**Plasmodium falciparum PF3D7_0726600 (Uncharacterized protein)**

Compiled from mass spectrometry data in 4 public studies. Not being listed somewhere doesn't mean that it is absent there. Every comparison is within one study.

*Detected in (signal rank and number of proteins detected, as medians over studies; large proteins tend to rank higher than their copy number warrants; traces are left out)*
  cultured cells | rank 2600 of 4100 (1 study)
  gametocytes | rank 2900 of 4700 (1 study)
  asexual blood stage (Plasmodium falciparum with Homo sapiens) | rank 3400 of 5900 (1 study)

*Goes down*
  Plasmodium falciparum gametocytes in cultured human red blood cells; GD1 knockout vs wild type, day 3: 1.7× (n=5)
  Plasmodium falciparum gametocytes in cultured human red blood cells; GD1 knockout vs wild type, day 5: 1.9× (n=5)

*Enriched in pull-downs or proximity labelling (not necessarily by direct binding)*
  streptavidin pull-downs from Plasmodium falciparum 3D7 blood-stage parasites expressing 2xFKBP-PfVAP and FRB-miniTurbo; rapalog-induced miniTurbo recruitment to PfVAP vs no rapalog: 2.8× (n=3)
  streptavidin pull-downs from Plasmodium falciparum 3D7-iGP stage III gametocytes grown in human erythrocytes; SPM3-BirA*-GFP pull-down vs parental control pull-down: 2.1× (n=3)